# CKS1 Cyclin-dependent kinases regulatory subunit, Candida albicans

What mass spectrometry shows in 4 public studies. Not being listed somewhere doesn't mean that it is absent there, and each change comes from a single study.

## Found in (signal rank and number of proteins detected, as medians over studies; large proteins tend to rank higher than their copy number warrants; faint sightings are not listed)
• cultured cells [rank 1200 of 3600 (3 studies, 520 to 2600)]
• bone marrow-derived macrophages (Mus musculus with Candida albicans) [rank 5900 of 9300 (1 study)]

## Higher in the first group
• Candida albicans SC5314 cells; YNB-NAG vs YNB minimal medium: 2-fold (n=4)
• Candida albicans cells; 60 min copper stress vs before copper, wild type: 1.9-fold (n=2)